hnrpdl Heterogeneous nuclear ribonucleoprotein D-like in Danio rerio [Q7SXN2]

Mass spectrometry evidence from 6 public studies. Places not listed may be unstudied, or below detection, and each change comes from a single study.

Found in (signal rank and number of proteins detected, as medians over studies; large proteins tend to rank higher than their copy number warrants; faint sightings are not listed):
larva: rank 410 of 3700 (2 studies, 300 to 520)
embryo: rank 720 of 7700 (1 study)
larval trunk: rank 710 of 5700 (1 study)
atrium: rank 710 of 5300 (1 study)
ventricle: rank 750 of 5000 (1 study)

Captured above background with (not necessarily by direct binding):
half-decellularized vs native whole ventricles — ventricles of adult zebrafish hearts — quantified only in half decellularized (n=3)